LD45603p (EP(3)3622), Drosophila melanogaster

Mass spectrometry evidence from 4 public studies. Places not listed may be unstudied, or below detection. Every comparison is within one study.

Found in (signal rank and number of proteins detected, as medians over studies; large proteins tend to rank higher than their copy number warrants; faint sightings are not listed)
  larva | no. 1500 of 5100 (2 studies, 1500 to 1600)
  prepupa | no. 2300 of 6900 (1 study)

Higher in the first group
  POLγ exonuclease-deficient mtDNA mutator vs tamas wild-type control — fat body of third instar Drosophila melanogaster larvae — 2.5-fold (n=4)

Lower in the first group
  P. entomophila infection (16 h) vs uninfected — dissected guts of adult female Drosophila melanogaster — 1.6-fold (n=5)

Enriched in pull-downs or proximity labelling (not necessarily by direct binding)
  Golgi Mgat2-TurboID vs cytosolic V5-TurboID labeling — NeutrAvidin pull-downs of biotinylated proteins from fat body of Drosophila melanogaster larvae 6 h after wing imaginal disc ablation — 3.7-fold (n=3)
  Golgi Mgat2-TurboID vs lacZ without TurboID — NeutrAvidin pull-downs of biotinylated proteins from fat body of Drosophila melanogaster larvae 6 h after wing imaginal disc ablation — 3.1-fold (n=3)
  Golgi Mgat2-TurboID vs cytosolic V5-TurboID labeling — NeutrAvidin pull-downs of biotinylated proteins from fat body of Drosophila melanogaster larvae 0 h after wing imaginal disc ablation — 7.2-fold (n=3)
  Golgi Mgat2-TurboID vs lacZ without TurboID — NeutrAvidin pull-downs of biotinylated proteins from fat body of Drosophila melanogaster larvae 0 h after wing imaginal disc ablation — 3.8-fold (n=3); this study has 2 more such comparisons